## Translation initiation factor IF-3 (infC) in Zymomonas mobilis

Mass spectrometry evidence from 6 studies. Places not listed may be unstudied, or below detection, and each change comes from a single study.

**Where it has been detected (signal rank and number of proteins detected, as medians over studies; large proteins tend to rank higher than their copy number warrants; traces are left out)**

cultured cells: no. 280 of 1500 (6 studies, 160 to 730)

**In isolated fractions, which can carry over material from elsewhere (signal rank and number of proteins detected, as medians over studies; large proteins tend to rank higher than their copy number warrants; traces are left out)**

cultured cells, culture medium: no. 310 of 1200 (1 study)

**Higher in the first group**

extracellular fraction (culture supernatant) of Zymomonas mobilis ZM4 expressing Caulobacter crescentus glycosyl hydrolase GH3 | sucrose-adapted growth vs glucose growth | 1.6-fold (n=3)
Zymomonas mobilis ZM4 cultures grown anaerobically | 50% hydrolysate vs minimal medium | 1.7-fold (n=3)
Zymomonas mobilis ZM4 cultures grown anaerobically | 100% hydrolysate vs minimal medium | 2.3-fold (n=3)

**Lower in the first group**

Zymomonas mobilis ZM4 cultures grown anaerobically | 0.8 M ethanol vs untreated minimal medium | 1.6-fold (n=3)